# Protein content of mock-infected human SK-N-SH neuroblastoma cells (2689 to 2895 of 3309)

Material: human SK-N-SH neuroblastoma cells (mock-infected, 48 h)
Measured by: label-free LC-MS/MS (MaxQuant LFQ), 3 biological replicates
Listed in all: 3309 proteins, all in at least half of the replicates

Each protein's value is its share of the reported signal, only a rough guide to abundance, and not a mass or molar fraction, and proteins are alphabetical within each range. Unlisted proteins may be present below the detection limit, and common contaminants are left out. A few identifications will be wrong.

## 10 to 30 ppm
Angio-associated migratory cell protein (AAMP) [Q13685]; ATP-dependent translocase ABCB1 (ABCB1) [P08183]; Abl interactor 2 (ABI2) [Q9NYB9]; Medium-chain acyl-CoA ligase ACSF2, mitochondrial (ACSF2) [Q96CM8]; Malonate--CoA ligase ACSF3, mitochondrial (ACSF3) [Q4G176]; Protein ELYS (AHCTF1) [Q8WYP5]; Succinate-semialdehyde dehydrogenase, mitochondrial (ALDH5A1) [P51649]; Ankyrin-3 (ANK3) [Q12955]; Ankyrin repeat domain-containing protein 17 (ANKRD17/ANKHD1) [O75179]; ADP-ribosylation factor-like protein 8A (ARL8A) [Q96BM9]; Armadillo repeat-containing protein 1 (ARMC1) [Q9NVT9]; Armadillo repeat-containing protein 10 (ARMC10) [Q8N2F6]; Armadillo repeat-containing protein 6 (ARMC6) [Q6NXE6]; Histone chaperone ASF1A (ASF1A/ASF1B) [Q9Y294]; V-type proton ATPase subunit S1 (ATP6AP1) [Q15904]; V-type proton ATPase subunit C 1 (ATP6V1C1) [P21283]; Galactosylgalactosylxylosylprotein 3-beta-glucuronosyltransferase 3 (B3GAT3) [O94766]; BAG family molecular chaperone regulator 5 (BAG5) [Q9UL15]; BET1 homolog (BET1) [O15155]; Bactericidal permeability-increasing protein (BPI) [P17213]; UPF0598 protein C8orf82 (C8orf82) [Q6P1X6]; Core-binding factor subunit beta (CBFB) [Q13951]; Coiled-coil domain-containing protein 25 (CCDC25) [Q86WR0]; Cadherin-11 (CDH11) [P55287]; Coiled-coil-helix-coiled-coil-helix domain-containing protein 5 (CHCHD5) [Q9BSY4].
MICOS complex subunit MIC25 (CHCHD6) [Q9BRQ6]; Secretogranin-1 (CHGB) [P05060]; Calcineurin B homologous protein 1 (CHP1) [Q99653]; N-acylneuraminate cytidylyltransferase (CMAS) [Q8NFW8]; COMM domain-containing protein 9 (COMMD9) [Q9P000]; Carboxypeptidase A4 (CPA4) [Q9UI42]; Cyclic AMP-responsive element-binding protein 1 (CREB1) [P16220]; Cytochrome P450 11B1, mitochondrial (CYP11B1/CYP11B2) [P15538]; Lanosterol 14-alpha demethylase (CYP51A1) [Q16850]; Dolichyl-diphosphooligosaccharide--protein glycosyltransferase subunit DAD1 (DAD1) [P61803]; mRNA-decapping enzyme 1A (DCP1A) [Q9NPI6]; ATP-dependent RNA helicase DDX24 (DDX24) [Q9GZR7]; Dihydrofolate reductase (DHFR) [P00374]; Deoxyhypusine synthase (DHPS) [P49366]; ATP-dependent DNA/RNA helicase DHX36 (DHX36) [Q9H2U1]; Pre-mRNA-splicing factor ATP-dependent RNA helicase PRP16 (DHX38) [Q92620]; Mitochondrial import inner membrane translocase subunit TIM14 (DNAJC19) [Q96DA6]; DNA (cytosine-5)-methyltransferase 1 (DNMT1) [P26358]; 2-(3-amino-3-carboxypropyl)histidine synthase subunit 2 (DPH2) [Q9BQC3]; Dual specificity protein phosphatase 12 (DUSP12) [Q9UNI6]; Endothelin-converting enzyme 1 (ECE1) [P42892]; Elongation factor-like GTPase 1 (EFL1) [Q7Z2Z2]; Egl nine homolog 1 (EGLN1) [Q9GZT9]; Eukaryotic translation initiation factor 4E type 2 (EIF4E2) [O60573]; Engulfment and cell motility protein 2 (ELMO2) [Q96JJ3].
ER membrane protein complex subunit 10 (EMC10) [Q5UCC4]; Ephrin type-B receptor 2 (EPHB2) [P29323]; Epidermal growth factor receptor substrate 15 (EPS15) [P42566]; Endoplasmic reticulum-Golgi intermediate compartment protein 3 (ERGIC3) [Q9Y282]; Exocyst complex component 2 (EXOC2) [Q96KP1]; Exocyst complex component 7 (EXOC7) [Q9UPT5]; Fumarylacetoacetase (FAH) [P16930]; Fibrillin-2 (FBN2) [P35556]; Fibroblast growth factor 2 (FGF2) [P09038]; Peptidyl-prolyl cis-trans isomerase FKBP5 (FKBP5) [Q13451]; Forkhead box protein K1 (FOXK1) [P85037]; Fibronectin type III and SPRY domain-containing protein 1 (FSD1) [Q9BTV5]; 2-amino-3-ketobutyrate coenzyme A ligase, mitochondrial (GCAT) [O75600]; Ganglioside GM2 activator (GM2A) [P17900]; Golgi SNAP receptor complex member 1 (GOSR1) [O95249]; Golgi SNAP receptor complex member 2 (GOSR2) [O14653]; Glypican-6 (GPC6) [Q9Y625]; Gephyrin (GPHN) [Q9NQX3]; General transcription factor IIE subunit 1 (GTF2E1) [P29083]; General transcription factor IIH subunit 2-like protein (GTF2H2C/GTF2H2) [Q6P1K8]; General transcription factor 3C polypeptide 1 (GTF3C1) [Q12789]; Protein HGH1 homolog (HGH1) [Q9BTY7]; Serine protease HTRA1 (HTRA1) [Q92743]; Interferon-induced protein with tetratricopeptide repeats 5 (IFIT5) [Q13325]; Immunoglobulin-binding protein 1 (IGBP1) [P78318].
U3 small nucleolar ribonucleoprotein protein IMP3 (IMP3) [Q9NV31]; Integrator complex subunit 2 (INTS2) [Q9H0H0]; Integrator complex subunit 9 (INTS9) [Q9NV88]; Importin-8 (IPO8) [O15397]; Probable E3 ubiquitin-protein ligase IRF2BPL (IRF2BPL) [Q9H1B7]; IST1 homolog (IST1) [P53990]; Bifunctional arginine demethylase and lysyl-hydroxylase JMJD6 (JMJD6) [Q6NYC1]; Protein KRI1 homolog (KRI1) [Q8N9T8]; Lysocardiolipin acyltransferase 1 (LCLAT1) [Q6UWP7]; LEM domain-containing protein 2 (LEMD2) [Q8NC56]; Acyl-CoA:lysophosphatidylglycerol acyltransferase 1 (LPGAT1) [Q92604]; Large subunit GTPase 1 homolog (LSG1) [Q9H089]; Tyrosine-protein kinase Lyn (LYN) [P07948]; Mitochondrial assembly of ribosomal large subunit protein 1 (MALSU1) [Q96EH3]; Microtubule-associated protein 1A (MAP1A) [P78559]; Methyl-CpG-binding domain protein 3 (MBD3) [O95983]; Mediator of DNA damage checkpoint protein 1 (MDC1) [Q14676]; Adenylyltransferase and sulfurtransferase MOCS3 (MOCS3) [O95396]; M-phase phosphoprotein 6 (MPHOSPH6) [Q99547]; Methylthioribose-1-phosphate isomerase (MRI1) [Q9BV20]; Large ribosomal subunit protein mL54 (MRPL54) [Q6P161]; Small ribosomal subunit protein bS21m (MRPS21) [P82921]; Mitochondrial fission regulator 1-like (MTFR1L) [Q9H019]; Alpha-N-acetylgalactosaminidase (NAGA) [P17050]; Alpha-N-acetylglucosaminidase (NAGLU) [P54802].
Asparaginyl-tRNA synthetase (NARS2) [Q96I59]; NBAS subunit of NRZ tethering complex (NBAS) [A2RRP1]; Nuclear cap-binding protein subunit 3 (NCBP3) [Q53F19]; Neurochondrin (NCDN) [Q9UBB6]; Protein NDRG4 (NDRG4) [Q9ULP0]; NADH dehydrogenase [ubiquinone] 1 alpha subcomplex subunit 11 (NDUFA11) [Q86Y39]; NADH dehydrogenase [ubiquinone] 1 beta subcomplex subunit 3 (NDUFB3) [O43676]; Negative elongation factor B (NELFB) [Q8WX92]; NFU1 iron-sulfur cluster scaffold homolog, mitochondrial (NFU1) [Q9UMS0]; 5'(3')-deoxyribonucleotidase, cytosolic type (NT5C) [Q8TCD5]; N-terminal Xaa-Pro-Lys N-methyltransferase 1 (NTMT1) [Q9BV86]; Protein numb homolog (NUMB) [P49757]; Nuclear valosin-containing protein-like (NVL) [O15381]; Protein O-GlcNAcase (OGA) [O60502]; Oxysterol-binding protein-related protein 3 (OSBPL3) [Q9H4L5]; 3-oxoacyl-[acyl-carrier-protein] synthase, mitochondrial (OXSM) [Q9NWU1]; p21-activated protein kinase-interacting protein 1 (PAK1IP1) [Q9NWT1]; Poly(A) polymerase alpha (PAPOLA) [P51003]; Pericentriolar material 1 protein (PCM1) [Q15154]; Ethanolamine-phosphate cytidylyltransferase (PCYT2) [Q99447]; Programmed cell death protein 10 (PDCD10) [Q9BUL8]; Protein disulfide-isomerase A5 (PDIA5) [Q14554]; Sister chromatid cohesion protein PDS5 homolog A (PDS5A) [Q29RF7]; Sister chromatid cohesion protein PDS5 homolog B (PDS5B) [Q9NTI5]; Pyridoxal-dependent decarboxylase domain-containing protein 1 (PDXDC1/PDXDC2P) [Q6P996].
PHD finger protein 14 (PHF14) [O94880]; Phosphatidylinositol 4-phosphate 3-kinase C2 domain-containing subunit alpha (PIK3C2A) [O00443]; Phosphatidylinositol 5-phosphate 4-kinase type-2 beta (PIP4K2B) [P78356]; RNA-binding protein PNO1 (PNO1) [Q9NRX1]; GDP-fucose protein O-fucosyltransferase 2 (POFUT2) [Q9Y2G5]; DNA-directed RNA polymerase II subunit RPB4 (POLR2D) [O15514]; DNA-directed RNA polymerase, mitochondrial (POLRMT) [O00411]; Guanine nucleotide-exchange factor SEC12 (PREB) [Q9HCU5]; 5'-AMP-activated protein kinase subunit beta-1 (PRKAB1) [Q9Y478]; Ribose-phosphate pyrophosphokinase 2 (PRPS2) [P11908]; Proteasome subunit beta type-8 (PSMB8) [P28062]; Prostaglandin G/H synthase 1 (PTGS1) [P23219]; Poliovirus receptor (PVR) [P15151]; Ras GTPase-activating protein 1 (RASA1) [P20936]; RNA-binding protein 5 (RBM5) [P52756]; RalBP1-associated Eps domain-containing protein 1 (REPS1) [Q96D71]; Protein RER1 (RER1) [O15258]; 2-iminobutanoate/2-iminopropanoate deaminase (RIDA) [P52758]; Ribosomal oxygenase 1 (RIOX1) [Q9H6W3]; Ribonuclease H2 subunit C (RNASEH2C) [Q8TDP1]; RING finger protein 214 (RNF214) [Q8ND24]; Protein XRP2 (RP2) [O75695]; RNA polymerase II-associated protein 3 (RPAP3) [Q9H6T3]; Ribonuclease P protein subunit p40 (RPP40) [O75818]; RNA 3'-terminal phosphate cyclase (RTCA) [O00442].
Replication termination factor 2 (RTF2) [Q9BY42]; Protein S100-A16 (S100A16) [Q96FQ6]; Secretogranin-3 (SCG3) [Q8WXD2]; Selenocysteine lyase (SCLY) [Q96I15]; Short coiled-coil protein (SCOC) [Q9UIL1]; Septin-5 (SEPTIN5) [Q99719]; Leukocyte elastase inhibitor (SERPINB1) [P30740]; Seizure 6-like protein 2 (SEZ6L2) [Q6UXD5]; N-sulphoglucosamine sulphohydrolase (SGSH) [P51688]; Endophilin-B2 (SH3GLB2) [Q9NR46]; SH3 domain-containing kinase-binding protein 1 (SH3KBP1) [Q96B97]; Zinc transporter 7 (SLC30A7) [Q8NEW0]; Adenosine 3'-phospho 5'-phosphosulfate transporter 1 (SLC35B2) [Q8TB61]; Mothers against decapentaplegic homolog 4 (SMAD4) [Q13485]; Synaptosomal-associated protein 29 (SNAP29) [O95721]; Nuclear autoantigen Sp-100 (SP100) [P23497]; Kinetochore protein Spc24 (SPC24) [Q8NBT2]; Serine palmitoyltransferase 2 (SPTLC2) [O15270]; SLIT-ROBO Rho GTPase-activating protein 2 (SRGAP2/SRGAP2C) [O75044]; SRSF protein kinase 1 (SRPK1) [Q96SB4]; RNA polymerase II subunit A C-terminal domain phosphatase SSU72 (SSU72) [Q9NP77]; Serine/threonine-protein kinase 4 (STK4) [Q13043]; Striatin-interacting protein 1 (STRIP1) [Q5VSL9]; Syntaxin-8 (STX8) [Q9UNK0]; SURP and G-patch domain-containing protein 2 (SUGP2) [Q8IX01].
SUN domain-containing protein 2 (SUN2) [Q9UH99]; Surfeit locus protein 1 (SURF1) [Q15526]; Switch-associated protein 70 (SWAP70) [Q9UH65]; Transcription initiation factor TFIID subunit 10 (TAF10) [Q12962]; Tapasin (TAPBP) [O15533]; TBC1 domain family member 15 (TBC1D15) [Q8TC07]; THO complex subunit 2 (THOC2) [Q8NI27]; Fructose-2,6-bisphosphatase TIGAR (TIGAR) [Q9NQ88]; Calcium load-activated calcium channel (TMCO1) [Q9UM00]; Transmembrane protein 11, mitochondrial (TMEM11) [P17152]; Transmembrane protein 70, mitochondrial (TMEM70) [Q9BUB7]; Transportin-2 (TNPO2) [O14787]; Quinone oxidoreductase PIG3 (TP53I3) [Q53FA7]; Trophoblast glycoprotein (TPBG) [Q13641]; Ubiquitin-protein ligase E3A (UBE3A) [Q05086]; Ubiquitin-like protein 4A (UBL4A) [P11441]; Ubiquitin carboxyl-terminal hydrolase isozyme L3 (UCHL3) [P15374]; Ubiquitin carboxyl-terminal hydrolase 11 (USP11) [P51784]; Ubiquitin carboxyl-terminal hydrolase 15 (USP15) [Q9Y4E8]; Something about silencing protein 10 (UTP3) [Q9NQZ2]; Vascular endothelial zinc finger 1 (VEZF1) [Q14119]; Vitamin K epoxide reductase complex subunit 1-like protein 1 (VKORC1L1) [Q8N0U8]; WW domain-containing adapter protein with coiled-coil (WAC) [Q9BTA9]; Pre-mRNA-splicing regulator WTAP (WTAP) [Q15007]; Zinc finger protein 830 (ZNF830) [Q96NB3].

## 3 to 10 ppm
Coiled-coil domain-containing protein 97 (CCDC97) [Q96F63]; Cell division cycle protein 16 homolog (CDC16) [Q13042]; Evolutionarily conserved signaling intermediate in Toll pathway, mitochondrial (ECSIT) [Q9BQ95]; Gremlin-1 (GREM1/GREM2) [O60565]; Protein LLP homolog (LLPH) [Q9BRT6]; PH domain leucine-rich repeat-containing protein phosphatase 1 (PHLPP1) [O60346]; Transcription elongation factor SPT4 (SUPT4H1) [P63272].